== DUS3L tRNA-dihydrouridine(47) synthase in Sus scrofa ==

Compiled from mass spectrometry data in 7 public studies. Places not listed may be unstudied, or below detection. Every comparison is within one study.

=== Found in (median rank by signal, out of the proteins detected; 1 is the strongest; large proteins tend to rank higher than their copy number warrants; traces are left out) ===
- IPEC-J2 cells (Sus scrofa with Salmonella enterica): no. 740 of 2100 (1 study)
- IPEC-J2 cells: no. 780 of 2000 (1 study)
- pancreatic ductal organoids: no. 2300 of 8300 (1 study)
- pancreas: no. 3100 of 6500 (2 studies, 2500 to 3800)
- endometrium: no. 3200 of 5100 (1 study)
- anterior pituitary cells: no. 4100 of 6400 (1 study)

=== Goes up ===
- born to hyperglycemic mothers vs born to normoglycemic mothers, in liver of 3-day-old wild-type piglets: 1.5× (n=9)